## PP_1992, Semialdehyde dehydrogenase family protein in Pseudomonas putida

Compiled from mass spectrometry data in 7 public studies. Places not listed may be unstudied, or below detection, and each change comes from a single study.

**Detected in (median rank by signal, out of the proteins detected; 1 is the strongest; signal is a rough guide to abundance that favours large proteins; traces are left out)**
• cultured cells  rank 1100 of 1900 (6 studies, 820 to 1200)

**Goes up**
• acetate-evolved clone vs parental strain, both grown in 100 mM acetate [genome-reduced Pseudomonas putida KT2440 SEM1.4 cells grown on acetate minimal medium]: 2.3-fold (n=4)

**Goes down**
• CRISPRi of PP_0813, PP_0815, PP_1317 vs control strain [Pseudomonas putida KT2440 isoprenol-producing CRISPRi strains]: 3.2-fold (n=3)